PA4308 (AAA+ ATPase domain-containing protein), Pseudomonas aeruginosa [Q9HW92]

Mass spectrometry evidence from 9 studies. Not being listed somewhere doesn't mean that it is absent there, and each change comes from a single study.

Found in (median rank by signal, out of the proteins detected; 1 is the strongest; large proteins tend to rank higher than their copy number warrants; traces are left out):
cultured cells (Pseudomonas aeruginosa with Pseudomonas phage WCHPA-P1): rank 580 of 3400 (1 study)
cultured cells: rank 940 of 3100 (8 studies, middle half 790 to 1200)
cultured cells (Pseudomonas aeruginosa with Pseudomonas phage phiKZ): rank 1200 of 3300 (1 study)
intracellular in epithelial cells (Pseudomonas aeruginosa with Homo sapiens): rank 2700 of 4200 (1 study)

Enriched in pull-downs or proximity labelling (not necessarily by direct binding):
streptavidin enrichments of D3 probe-labelled proteins from Pseudomonas aeruginosa PAO1 cells; 100 µM D3 probe enrichment vs DMSO: 2-fold (n=4)